Chlamydomonas reinhardtii CHLRE_07g344400v5 (Phosphoglycerate dehydrogenase)

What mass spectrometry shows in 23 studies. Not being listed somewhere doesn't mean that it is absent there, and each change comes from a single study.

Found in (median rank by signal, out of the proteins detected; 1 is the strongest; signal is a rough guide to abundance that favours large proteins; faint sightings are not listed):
- cultured cells [rank 150 of 2600 (19 studies, middle half 62 to 220)]

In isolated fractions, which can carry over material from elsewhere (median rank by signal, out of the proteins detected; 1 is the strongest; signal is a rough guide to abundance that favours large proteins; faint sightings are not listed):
- cultured cells, membranes [rank 29 of 1800 (1 study)]
- cultured cells, thylakoids [rank 120 of 2200 (1 study)]
- cultured cells, extracellular vesicles [rank 100 of 1400 (1 study)]

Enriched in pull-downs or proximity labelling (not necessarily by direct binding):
- uL5c-HA pull-down vs untagged control, both after 15 min at 40 °C — anti-HA pull-downs of plastid ribosomes (uL5c-HA) from Chlamydomonas reinhardtii CC-1690 cells vs anti-HA pull-downs from Chlamydomonas reinhardtii CC-1690 cells without HA-tagged protein — 10× (n=3)

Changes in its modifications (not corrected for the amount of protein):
- S279 phosphorylation (CHLRE_07g344400v5): high light for 24 h vs normal light — Chlamydomonas reinhardtii cells grown photoautotrophically in TP medium (strains CC-124, CC-125 and CC-4375 IFT46::YFP) — 2.2× lower (n=12)